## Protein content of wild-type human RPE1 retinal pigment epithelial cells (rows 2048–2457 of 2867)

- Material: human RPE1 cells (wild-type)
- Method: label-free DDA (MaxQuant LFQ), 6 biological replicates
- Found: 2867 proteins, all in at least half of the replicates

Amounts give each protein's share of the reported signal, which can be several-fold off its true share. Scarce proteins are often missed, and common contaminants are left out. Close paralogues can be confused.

Gene	Protein	Amount (ppm)	Seen in
MRPL43	Large ribosomal subunit protein mL43	12	6/6
CYB5A	Cytochrome b5	12	6/6
CSRP2	Cysteine and glycine-rich protein 2	12	6/6
MRPL44	Large ribosomal subunit protein mL44	12	5/6
NUP98	Nuclear pore complex protein Nup98-Nup96	12	6/6
YME1L1	ATP-dependent zinc metalloprotease YME1L1	12	6/6
UBE2O	(E3-independent) E2 ubiquitin-conjugating enzyme	12	6/6
AAMDC	Mth938 domain-containing protein	12	6/6
AP2S1	AP-2 complex subunit sigma	12	6/6
ARFIP1	Arfaptin-1	12	6/6
CLPX	ATP-dependent clpX-like chaperone, mitochondrial	12	6/6
SRR	Serine racemase	12	6/6
FAM98B	Protein FAM98B	12	5/6
MRPS11	Small ribosomal subunit protein uS11m	12	6/6
SMARCA2	SWI/SNF-related matrix-associated actin-dependent regulator of chromatin subfamily A member 2	12	6/6
MAPRE3	Microtubule-associated protein RP/EB family member 3	12	6/6
MRPL40	Large ribosomal subunit protein mL40	12	6/6
SDF2L1	Stromal cell-derived factor 2-like protein 1	12	6/6
PTP4A2	Protein tyrosine phosphatase type IVA 2	12	5/6
IMP3	U3 small nucleolar ribonucleoprotein protein IMP3	12	6/6
HNRNPLL	Heterogeneous nuclear ribonucleoprotein L-like	12	6/6
POLD1	DNA polymerase delta catalytic subunit	12	6/6
ANXA3	Annexin A3	12	5/6
EIF3H	Eukaryotic translation initiation factor 3 subunit H	12	6/6
PRPS2	Ribose-phosphate pyrophosphokinase 2	12	6/6
COPS7A	COP9 signalosome complex subunit 7a	12	6/6
MYO6	Unconventional myosin-VI	12	6/6
SCAMP3	Secretory carrier-associated membrane protein 3	12	6/6
ALDH6A1	Methylmalonate-semialdehyde/malonate-semialdehyde dehydrogenase [acylating], mitochondrial	12	6/6
NDUFS5	NADH dehydrogenase [ubiquinone] iron-sulfur protein 5	12	6/6
HDDC2	5'-deoxynucleotidase HDDC2	12	6/6
MAVS	Mitochondrial antiviral-signaling protein	12	6/6
B4GAT1	Beta-1,4-glucuronyltransferase 1	12	6/6
SYNJ2	Synaptojanin-2	12	6/6
FXR2	RNA-binding protein FXR2	12	6/6
CPD	Carboxypeptidase D	12	6/6
NUDT4	Diphosphoinositol polyphosphate phosphohydrolase 2	12	6/6
BICD2	Protein bicaudal D homolog 2	12	6/6
BCAS2	Pre-mRNA-splicing factor SPF27	12	6/6
ADPGK	ADP-dependent glucokinase	12	6/6
RPP25L	Ribonuclease P protein subunit p25-like protein	12	6/6
ATP6V1C1	V-type proton ATPase subunit C 1	12	6/6
TEAD1/TEAD4/TEAD3/…	Transcriptional enhancer factor TEF-1	12	6/6
GORASP2	Golgi reassembly-stacking protein 2	12	5/6
CLPP	ATP-dependent Clp protease proteolytic subunit, mitochondrial	12	6/6
HEBP1	Heme-binding protein 1	12	6/6
NT5C2	Cytosolic purine 5'-nucleotidase	12	6/6
CHID1	Chitinase domain-containing protein 1	12	6/6
CYRIB	CYFIP-related Rac1 interactor B	12	6/6
NFIC	Nuclear factor 1 C-type	12	6/6
PI4K2A	Phosphatidylinositol 4-kinase type 2-alpha	12	6/6
AAAS	Aladin	12	6/6
KCTD12	BTB/POZ domain-containing protein KCTD12	12	6/6
TOM1	Target of Myb1 membrane trafficking protein	12	6/6
ARHGAP17	Rho GTPase-activating protein 17	11	5/6
DDX56	Probable ATP-dependent RNA helicase DDX56	11	6/6
DNAJC19	Mitochondrial import inner membrane translocase subunit TIM14	11	6/6
ARPP19/ENSA	cAMP-regulated phosphoprotein 19	11	6/6
FTO	Alpha-ketoglutarate-dependent dioxygenase FTO	11	6/6
MRTO4	mRNA turnover protein 4 homolog	11	6/6
SART3	Spliceosome associated factor 3, U4/U6 recycling protein	11	5/6
NOL3	Nucleolar protein 3	11	6/6
NUDT2	Bis(5'-nucleosyl)-tetraphosphatase [asymmetrical]	11	6/6
TRUB1	Pseudouridylate synthase TRUB1	11	6/6
SGPL1	Sphingosine-1-phosphate lyase 1	11	6/6
MCM3AP	Germinal-center associated nuclear protein	11	6/6
SKIC3	Superkiller complex protein 3	11	6/6
CCDC22	Coiled-coil domain-containing protein 22	11	6/6
MRPL14	Large ribosomal subunit protein uL14m	11	6/6
HMGA2	High mobility group protein HMGI-C	11	6/6
MAP2	Microtubule-associated protein 2	11	6/6
ASCC3	Activating signal cointegrator 1 complex subunit 3	11	6/6
EXOC7	Exocyst complex component 7	11	5/6
NUDCD3	NudC domain-containing protein 3	11	5/6
DGKA	Diacylglycerol kinase alpha	11	5/6
COA3	Cytochrome c oxidase assembly factor 3 homolog, mitochondrial	11	6/6
PARN	Poly(A)-specific ribonuclease PARN	11	6/6
DYNLL1	Dynein light chain 1, cytoplasmic	11	6/6
TFB1M	Dimethyladenosine transferase 1, mitochondrial	11	6/6
MYO18B	Unconventional myosin-XVIIIb	11	6/6
DDX24	ATP-dependent RNA helicase DDX24	11	5/6
ADAM10	Disintegrin and metalloproteinase domain-containing protein 10	11	6/6
RRAS	Ras-related protein R-Ras	11	6/6
NOC3L	Nucleolar complex protein 3 homolog	11	6/6
STT3B	Dolichyl-diphosphooligosaccharide--protein glycosyltransferase subunit STT3B	11	6/6
RAB5A	Ras-related protein Rab-5A	11	6/6
CSK	Tyrosine-protein kinase CSK	11	6/6
CLNS1A	Methylosome subunit pICln	11	5/6
PKN1	Serine/threonine-protein kinase N1	11	6/6
UBXN6	UBX domain-containing protein 6	11	6/6
OSTF1	Osteoclast-stimulating factor 1	11	5/6
GATD1	Glutamine amidotransferase-like class 1 domain-containing protein 1	11	4/6
ABRAXAS2	BRISC complex subunit Abraxas 2	11	6/6
EPS15L1	Epidermal growth factor receptor substrate 15-like 1	11	6/6
BCAT2	Branched-chain-amino-acid aminotransferase, mitochondrial	11	6/6
ADD3	Gamma-adducin	11	6/6
DAP3	Small ribosomal subunit protein mS29	11	6/6
AFDN	Afadin	11	6/6
MCTS1	Malignant T-cell-amplified sequence 1	11	6/6
PRKCQ/PRKCD	Protein kinase C theta type	11	5/6
CPA4	Carboxypeptidase A4	11	5/6
LSM8	U6 snRNA-associated Sm-like protein LSm8	11	6/6
GSDMD	Gasdermin-D	11	6/6
TIMM13	Mitochondrial import inner membrane translocase subunit Tim13	11	6/6
GSDME	Gasdermin-E	11	6/6
SF3B4	Splicing factor 3B subunit 4	11	6/6
EML4	Echinoderm microtubule-associated protein-like 4	11	6/6
RAB14	Ras-related protein Rab-14	11	6/6
MYO5A	Unconventional myosin-Va	11	5/6
MARCKS	Myristoylated alanine-rich C-kinase substrate	11	6/6
PSMD5	26S proteasome non-ATPase regulatory subunit 5	11	6/6
GSK3B	Glycogen synthase kinase-3 beta	11	6/6
NUDT9	ADP-ribose pyrophosphatase, mitochondrial	11	6/6
TATDN1	Deoxyribonuclease TATDN1	11	6/6
SYNE1	Nesprin-1	11	6/6
WNK1	Serine/threonine-protein kinase WNK1	11	6/6
TAPBP	Tapasin	11	6/6
MRPS17	Small ribosomal subunit protein uS17m	11	5/6
CHMP6	Charged multivesicular body protein 6	11	6/6
FYTTD1	UAP56-interacting factor	11	6/6
POLR2D	DNA-directed RNA polymerase II subunit RPB4	11	5/6
AAK1	AP2-associated protein kinase 1	11	6/6
CSTF3	Cleavage stimulation factor subunit 3	11	3/6
MAP2K4	Dual specificity mitogen-activated protein kinase kinase 4	10	6/6
PBDC1	Protein PBDC1	10	5/6
STAMBP	STAM-binding protein	10	6/6
ARHGAP35	Rho GTPase-activating protein 35	10	6/6
CRYZL1	Quinone oxidoreductase-like protein 1	10	5/6
TRRAP	Transformation/transcription domain-associated protein	10	6/6
ENOPH1	Enolase-phosphatase E1	10	6/6
RDH14	Retinol dehydrogenase 14	10	6/6
KIF11	Kinesin-like protein KIF11	10	6/6
ABI1	Abl interactor 1	10	6/6
ATP5MK	ATP synthase F(0) complex subunit k, mitochondrial	10	6/6
ASAP1	Arf-GAP with SH3 domain, ANK repeat and PH domain-containing protein 1	10	5/6
NDUFS3	NADH dehydrogenase [ubiquinone] iron-sulfur protein 3, mitochondrial	10	6/6
EPS8	Epidermal growth factor receptor kinase substrate 8	10	6/6
TBC1D15	TBC1 domain family member 15	10	6/6
EPM2AIP1	EPM2A-interacting protein 1	10	6/6
NELFB	Negative elongation factor B	10	6/6
EMC1	ER membrane protein complex subunit 1	10	5/6
STAT2	Signal transducer and activator of transcription 2	10	5/6
MRPS25	Small ribosomal subunit protein mS25	10	5/6
PIP4K2A	Phosphatidylinositol 5-phosphate 4-kinase type-2 alpha	10	6/6
CDC42EP1	Cdc42 effector protein 1	10	6/6
ADNP	Activity-dependent neuroprotector homeobox protein	10	6/6
IKBKB	Inhibitor of nuclear factor kappa-B kinase subunit beta	10	5/6
GTPBP1	GTP-binding protein 1	10	5/6
TRMT10C	tRNA methyltransferase 10 homolog C	10	6/6
HMOX1	Heme oxygenase 1	10	5/6
KLC2	Kinesin light chain 2	10	6/6
GTF2A1	Transcription initiation factor IIA subunit 1	10	6/6
YTHDC1	YTH domain-containing protein 1	10	6/6
CORO2B	Coronin-2B	10	6/6
PEA15	Astrocytic phosphoprotein PEA-15	10	6/6
DCTN5	Dynactin subunit 5	10	5/6
PPP1R8	Nuclear inhibitor of protein phosphatase 1	9.9	6/6
CUL2	Cullin-2	9.9	4/6
SLAIN2	SLAIN motif-containing protein 2	9.9	6/6
PSMG1	Proteasome assembly chaperone 1	9.9	4/6
EIF4G3	Eukaryotic translation initiation factor 4 gamma 3	9.9	6/6
CMAS	N-acylneuraminate cytidylyltransferase	9.9	6/6
NUP35	Nucleoporin NUP35	9.9	6/6
ASH2L	Set1/Ash2 histone methyltransferase complex subunit ASH2	9.8	6/6
PAK4	Serine/threonine-protein kinase PAK 4	9.8	6/6
ELAC2	Zinc phosphodiesterase ELAC protein 2	9.8	6/6
GALNT1	Polypeptide N-acetylgalactosaminyltransferase 1	9.8	6/6
MAPT	Microtubule-associated protein tau	9.8	5/6
ACOX1	Peroxisomal acyl-coenzyme A oxidase 1	9.8	6/6
ATAD3B	ATPase family AAA domain-containing protein 3B	9.8	6/6
CHMP3	Charged multivesicular body protein 3	9.8	6/6
SEC24D	Protein transport protein Sec24D	9.8	6/6
NAT14	Probable N-acetyltransferase 14	9.8	6/6
STT3A	Dolichyl-diphosphooligosaccharide--protein glycosyltransferase subunit STT3A	9.7	6/6
CHRAC1	Chromatin accessibility complex protein 1	9.7	6/6
LCMT1	Leucine carboxyl methyltransferase 1	9.7	6/6
PUM1	Pumilio homolog 1	9.6	6/6
NCSTN	Nicastrin	9.6	6/6
OGT	UDP-N-acetylglucosamine--peptide N-acetylglucosaminyltransferase 110 kDa subunit	9.6	6/6
CASK	Peripheral plasma membrane protein CASK	9.6	6/6
SHPK	Sedoheptulokinase	9.6	5/6
RPRD1A	Regulation of nuclear pre-mRNA domain-containing protein 1A	9.6	5/6
NXF1	Nuclear RNA export factor 1	9.6	6/6
DNAAF5	Dynein axonemal assembly factor 5	9.5	5/6
GOPC	Golgi-associated PDZ and coiled-coil motif-containing protein	9.5	6/6
PPHLN1	Periphilin-1	9.5	6/6
AGA	N(4)-(beta-N-acetylglucosaminyl)-L-asparaginase	9.5	6/6
COPS6	COP9 signalosome complex subunit 6	9.5	5/6
CC2D1B	Coiled-coil and C2 domain-containing protein 1B	9.4	6/6
PDLIM2	PDZ and LIM domain protein 2	9.4	6/6
UFL1	E3 UFM1-protein ligase 1	9.4	6/6
WDR5	WD repeat-containing protein 5	9.4	6/6
NUP155	Nuclear pore complex protein Nup155	9.4	6/6
CDC73	Parafibromin	9.4	6/6
SKIC2	Superkiller complex protein 2	9.3	5/6
CTCF	Transcriptional repressor CTCF	9.3	6/6
NSA2	Ribosome biogenesis protein NSA2 homolog	9.3	6/6
AHCTF1	Protein ELYS	9.3	5/6
PDP1	[Pyruvate dehydrogenase [acetyl-transferring]]-phosphatase 1, mitochondrial	9.3	6/6
WBP2	WW domain-binding protein 2	9.3	6/6
EIF4EBP1	Eukaryotic translation initiation factor 4E-binding protein 1	9.2	6/6
RRP1B	Ribosomal RNA processing protein 1 homolog B	9.2	6/6
SMAP	Small acidic protein	9.2	4/6
ATAD1	Outer mitochondrial transmembrane helix translocase	9.2	5/6
NECTIN2	Nectin-2	9.2	5/6
RBM15	RNA-binding protein 15	9.2	6/6
PLRG1	Pleiotropic regulator 1	9.2	6/6
TTC9C	Tetratricopeptide repeat protein 9C	9.2	6/6
ACOT8	Acyl-coenzyme A thioesterase 8	9.2	6/6
MIA3	Transport and Golgi organization protein 1 homolog	9.1	6/6
UBL5	Ubiquitin-like protein 5	9.1	6/6
SSR3	Translocon-associated protein subunit gamma	9.1	6/6
ERLIN2	Erlin-2	9.1	6/6
NAGK	N-acetyl-D-glucosamine kinase	9.1	6/6
LSM2	U6 snRNA-associated Sm-like protein LSm2	9.1	5/6
GEMIN5	Gem-associated protein 5	9.1	6/6
HEBP2	Heme-binding protein 2	9	6/6
NPTN	Neuroplastin	9	5/6
MTDH	Protein LYRIC	9	6/6
LMAN2	Vesicular integral-membrane protein VIP36	9	5/6
CHCHD1	Small ribosomal subunit protein mS37	9	6/6
RAB18	Ras-related protein Rab-18	9	5/6
PTGR1	Prostaglandin reductase 1	9	6/6
STAM	Signal transducing adapter molecule 1	8.9	6/6
GLRX5	Glutaredoxin-related protein 5, mitochondrial	8.9	5/6
COMMD3	COMM domain-containing protein 3	8.9	6/6
AGK	Acylglycerol kinase, mitochondrial	8.9	6/6
NDUFS2	NADH dehydrogenase [ubiquinone] iron-sulfur protein 2, mitochondrial	8.9	6/6
RSF1	Remodeling and spacing factor 1	8.8	4/6
UBLCP1	Ubiquitin-like domain-containing CTD phosphatase 1	8.8	6/6
NUP50	Nuclear pore complex protein Nup50	8.8	5/6
SARS2	Serine--tRNA ligase, mitochondrial	8.8	6/6
CCDC86	Coiled-coil domain-containing protein 86	8.8	5/6
BLMH	Bleomycin hydrolase	8.7	6/6
ATP2B1	Plasma membrane calcium-transporting ATPase 1	8.7	6/6
FHL3	Four and a half LIM domains protein 3	8.7	6/6
OS9	Protein OS-9	8.7	6/6
KYAT3	Kynurenine--oxoglutarate transaminase 3	8.7	6/6
ERAL1	GTPase Era, mitochondrial	8.7	5/6
PEX19/DCAF8	Peroxisomal biogenesis factor 19	8.7	6/6
SUMF1	Formylglycine-generating enzyme	8.7	6/6
VPS37B	Vacuolar protein sorting-associated protein 37B	8.6	5/6
ABCD3	ATP-binding cassette sub-family D member 3	8.6	6/6
PTRH1	Peptidyl-tRNA hydrolase	8.6	5/6
DECR2	Peroxisomal 2,4-dienoyl-CoA reductase [(3E)-enoyl-CoA-producing]	8.6	6/6
RRP12	RRP12-like protein	8.6	6/6
PYGL	Glycogen phosphorylase, liver form	8.5	5/6
MDN1	Midasin	8.5	6/6
HSPE1-MOB4	10 kDa heat shock protein, mitochondrial	8.5	6/6
SORBS3	Vinexin	8.5	5/6
CRIP2	Cysteine-rich protein 2	8.5	6/6
NIFK	MKI67 FHA domain-interacting nucleolar phosphoprotein	8.5	5/6
LEMD2	LEM domain-containing protein 2	8.5	6/6
SFRP1	Secreted frizzled-related protein 1	8.5	5/6
DFFA	DNA fragmentation factor subunit alpha	8.5	6/6
AKAP8L	A-kinase anchor protein 8-like	8.4	6/6
MID1	E3 ubiquitin-protein ligase Midline-1	8.4	4/6
ACTN2	Alpha-actinin-2	8.4	5/6
SLC25A22/SLC25A18	Mitochondrial glutamate carrier 1	8.4	6/6
YARS2	Tyrosine--tRNA ligase, mitochondrial	8.4	6/6
ARHGEF7	Rho guanine nucleotide exchange factor 7	8.4	6/6
ITGA11	Integrin alpha-11	8.4	6/6
POLDIP2	Polymerase delta-interacting protein 2	8.3	5/6
RBFOX3/RBFOX2/RBFOX1	RNA binding protein fox-1 homolog 3	8.3	6/6
PPP1R12C	Protein phosphatase 1 regulatory subunit 12C	8.3	6/6
ACAD9	Complex I assembly factor ACAD9, mitochondrial	8.3	6/6
CNOT3	CCR4-NOT transcription complex subunit 3	8.2	6/6
RGS10	Regulator of G-protein signaling 10	8.2	6/6
METAP2	Methionine aminopeptidase 2	8.2	6/6
PTPRK	Receptor-type tyrosine-protein phosphatase kappa	8.2	5/6
OGFR	Opioid growth factor receptor	8.2	5/6
SPC24	Kinetochore protein Spc24	8.2	5/6
MMUT	Methylmalonyl-CoA mutase, mitochondrial	8.2	6/6
ANAPC7	Anaphase-promoting complex subunit 7	8.1	6/6
TIMM50	Mitochondrial import inner membrane translocase subunit TIM50	8.1	4/6
CUTC	Copper homeostasis protein cutC homolog	8.1	6/6
SIX3	Homeobox protein SIX3	8.1	4/6
GLYR1	Cytokine-like nuclear factor N-PAC	8.1	6/6
WDR26	WD repeat-containing protein 26	8	6/6
UHRF1	E3 ubiquitin-protein ligase UHRF1	8	6/6
PKP2	Plakophilin-2	8	6/6
GATAD2A	Transcriptional repressor p66-alpha	8	6/6
RAB11FIP5	Rab11 family-interacting protein 5	8	5/6
EEFSEC	Selenocysteine-specific elongation factor	8	6/6
ZC3H14	Zinc finger CCCH domain-containing protein 14	8	6/6
UBASH3B	Ubiquitin-associated and SH3 domain-containing protein B	7.9	6/6
CNTNAP1	Contactin-associated protein 1	7.9	6/6
SLC2A1	Solute carrier family 2, facilitated glucose transporter member 1	7.9	5/6
EIF3M	Eukaryotic translation initiation factor 3 subunit M	7.9	5/6
MAN2B2	Epididymis-specific alpha-mannosidase	7.9	6/6
B3GAT3	Galactosylgalactosylxylosylprotein 3-beta-glucuronosyltransferase 3	7.9	6/6
STXBP3	Syntaxin-binding protein 3	7.9	6/6
LSM6	U6 snRNA-associated Sm-like protein LSm6	7.9	6/6
RNF2/RING1	E3 ubiquitin-protein ligase RING2	7.9	5/6
CKS2	Cyclin-dependent kinases regulatory subunit 2	7.9	5/6
RBM10	RNA-binding protein 10	7.8	6/6
KRR1	KRR1 small subunit processome component homolog	7.7	6/6
HGH1	Protein HGH1 homolog	7.7	6/6
PHF6	PHD finger protein 6	7.7	6/6
RILPL1	RILP-like protein 1	7.7	6/6
LAMB2	Laminin subunit beta-2	7.7	6/6
IQGAP3	Ras GTPase-activating-like protein IQGAP3	7.7	6/6
MRPS21	Small ribosomal subunit protein bS21m	7.6	6/6
MDP1	Magnesium-dependent phosphatase 1	7.6	6/6
MT1E	Metallothionein-1E	7.6	6/6
NFKB1	Nuclear factor NF-kappa-B p105 subunit	7.6	6/6
SNX4	Sorting nexin-4	7.6	6/6
CARM1	Histone-arginine methyltransferase CARM1	7.6	6/6
SPC25	Kinetochore protein Spc25	7.5	6/6
FADS2	Acyl-CoA 6-desaturase	7.5	5/6
GLIPR2	Golgi-associated plant pathogenesis-related protein 1	7.5	6/6
USE1	Vesicle transport protein USE1	7.5	4/6
GOLGA5	Golgin subfamily A member 5	7.5	5/6
GTF2B	Transcription initiation factor IIB	7.5	6/6
ITPR3	Inositol 1,4,5-trisphosphate-gated calcium channel ITPR3	7.4	6/6
DCXR	L-xylulose reductase	7.4	6/6
ARHGAP29	Rho GTPase-activating protein 29	7.4	6/6
PNKP	Bifunctional polynucleotide phosphatase/kinase	7.4	6/6
LDLR	Low-density lipoprotein receptor	7.4	6/6
PHLDA3	Pleckstrin homology-like domain family A member 3	7.4	6/6
DCTPP1	dCTP pyrophosphatase 1	7.3	6/6
LARP4	La-related protein 4	7.3	6/6
CDK5RAP3	CDK5 regulatory subunit-associated protein 3	7.3	6/6
SS18	Protein SSXT	7.3	6/6
NIT1	Deaminated glutathione amidase	7.3	5/6
GOLIM4	Golgi integral membrane protein 4	7.3	6/6
UBL7	Ubiquitin-like protein 7	7.2	6/6
RBM26	RNA-binding protein 26	7.2	6/6
TRADD	Tumor necrosis factor receptor type 1-associated DEATH domain protein	7.2	6/6
CPQ	Carboxypeptidase Q	7.2	6/6
NELFE	Negative elongation factor E	7.2	6/6
COPS8	COP9 signalosome complex subunit 8	7.2	6/6
POR	NADPH--cytochrome P450 reductase	7.2	6/6
ERBIN	Erbin	7.2	6/6
MRI1	Methylthioribose-1-phosphate isomerase	7.1	5/6
STX5	Syntaxin-5	7.1	5/6
KDM1A	Lysine-specific histone demethylase 1A	7.1	6/6
PKN2	Serine/threonine-protein kinase N2	7	6/6
BTAF1	TATA-binding protein-associated factor 172	7	6/6
IAH1	Isoamyl acetate-hydrolyzing esterase 1 homolog	7	6/6
BCOR	BCL-6 corepressor	7	3/6
CDC34	Ubiquitin-conjugating enzyme E2 R1	7	6/6
TMED7	Transmembrane emp24 domain-containing protein 7	7	6/6
UHRF2	E3 ubiquitin-protein ligase UHRF2	7	6/6
ABHD11	sn-1-specific diacylglycerol lipase ABHD11	6.9	6/6
NFS1	Cysteine desulfurase	6.9	4/6
SNX18	Sorting nexin-18	6.9	5/6
RABGGTB	Geranylgeranyl transferase type-2 subunit beta	6.9	5/6
AKR1C1	Aldo-keto reductase family 1 member C1	6.9	3/6
PSMD10	26S proteasome non-ATPase regulatory subunit 10	6.9	5/6
ARHGEF10	Rho guanine nucleotide exchange factor 10	6.9	6/6
PLS1	Plastin-1	6.9	4/6
MRE11	Double-strand break repair protein MRE11	6.9	6/6
DBT	Lipoamide acyltransferase component of branched-chain alpha-keto acid dehydrogenase complex, mitochondrial	6.9	6/6
Mgu	Uroporphyrinogen-III synthase	6.9	5/6
RIDA	2-iminobutanoate/2-iminopropanoate deaminase	6.9	6/6
RASA1	Ras GTPase-activating protein 1	6.8	6/6
NEDD1	Protein NEDD1	6.8	6/6
MMAB	Corrinoid adenosyltransferase MMAB	6.8	5/6
EIF2B5	Translation initiation factor eIF2B subunit epsilon	6.8	5/6
CTPS2	CTP synthase 2	6.8	5/6
TIPRL	TIP41-like protein	6.8	5/6
DYNC1LI1	Cytoplasmic dynein 1 light intermediate chain 1	6.7	6/6
EXOSC2	Exosome complex component RRP4	6.7	6/6
TMEM214	Transmembrane protein 214	6.7	6/6
USP47	Ubiquitin carboxyl-terminal hydrolase 47	6.7	6/6
MAD1L1	Mitotic spindle assembly checkpoint protein MAD1	6.7	6/6
HACD3	Very-long-chain (3R)-3-hydroxyacyl-CoA dehydratase 3	6.7	4/6
ALDH4A1	Delta-1-pyrroline-5-carboxylate dehydrogenase, mitochondrial	6.7	6/6
ADO	2-aminoethanethiol dioxygenase	6.6	5/6
WNT4	Protein Wnt-4	6.6	4/6
FYCO1	FYVE and coiled-coil domain-containing protein 1	6.6	5/6
DDX27	Probable ATP-dependent RNA helicase DDX27	6.6	6/6
TRMT1	tRNA (guanine(26)-N(2))-dimethyltransferase	6.6	6/6
PC	Pyruvate carboxylase, mitochondrial	6.6	6/6
RPS19BP1	Active regulator of SIRT1	6.6	5/6
ITPRID2	Protein ITPRID2	6.6	5/6
HYPK	Huntingtin-interacting protein K	6.5	6/6
KIF1B	Kinesin-like protein KIF1B	6.5	5/6
LBR	Delta(14)-sterol reductase LBR	6.5	6/6
NSDHL	Sterol-4-alpha-carboxylate 3-dehydrogenase, decarboxylating	6.5	6/6
TIMM10	Mitochondrial import inner membrane translocase subunit Tim10	6.5	5/6
TRIP12	E3 ubiquitin-protein ligase TRIP12	6.5	6/6
PHLDA1	Pleckstrin homology-like domain family A member 1	6.5	6/6
RABGAP1	Rab GTPase-activating protein 1	6.5	6/6
SEC23B	Protein transport protein Sec23B	6.5	6/6
ARHGEF5	Rho guanine nucleotide exchange factor 5	6.5	6/6
FMR1	Fragile X messenger ribonucleoprotein 1	6.4	6/6
VAMP5	Vesicle-associated membrane protein 5	6.4	4/6
PLAA	Phospholipase A-2-activating protein	6.4	5/6
RRP1	Ribosomal RNA processing protein 1 homolog A	6.4	6/6
RAB8A	Ras-related protein Rab-8A	6.4	6/6
NIP7	60S ribosome subunit biogenesis protein NIP7 homolog	6.4	5/6
PRKAR2B	cAMP-dependent protein kinase type II-beta regulatory subunit	6.4	6/6
ARSB	Arylsulfatase B	6.4	6/6
HPF1	Histone PARylation factor 1	6.4	6/6
ANLN	Anillin	6.4	6/6
ITSN1	Intersectin-1	6.4	6/6
FADD	FAS-associated death domain protein	6.4	5/6
MMP2	72 kDa type IV collagenase	6.3	6/6
PTPN1	Tyrosine-protein phosphatase non-receptor type 1	6.3	5/6
NRP1	Neuropilin-1	6.3	5/6
PPIH	Peptidyl-prolyl cis-trans isomerase H	6.3	6/6
RPRD2	Regulation of nuclear pre-mRNA domain-containing protein 2	6.2	6/6
SAMM50	Sorting and assembly machinery component 50 homolog	6.2	6/6
TM9SF3	Transmembrane 9 superfamily member 3	6.2	6/6
ZNF706	Zinc finger protein 706	6.2	5/6
PRP4K	Serine/threonine-protein kinase PRP4 homolog	6.2	5/6
TOM1L2	TOM1-like protein 2	6.2	5/6
HIGD1A	HIG1 domain family member 1A, mitochondrial	6.2	5/6